== Cavia porcellus ACTN1 (Uncharacterized protein) [A0A286XSM3] ==

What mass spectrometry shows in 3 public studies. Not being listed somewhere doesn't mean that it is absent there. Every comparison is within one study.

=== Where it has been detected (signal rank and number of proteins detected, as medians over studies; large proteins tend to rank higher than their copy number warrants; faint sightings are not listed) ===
- choroid  no. 79 of 6700 (1 study)
- sclera  no. 130 of 6100 (1 study)
- cochlea  no. 87 of 1300 (1 study)
- retina  no. 1100 of 6600 (1 study)

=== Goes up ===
- left ventricle free wall of guinea pig hearts; aortic constriction plus isoproterenol heart failure vs sham control: 1.6x (n=4)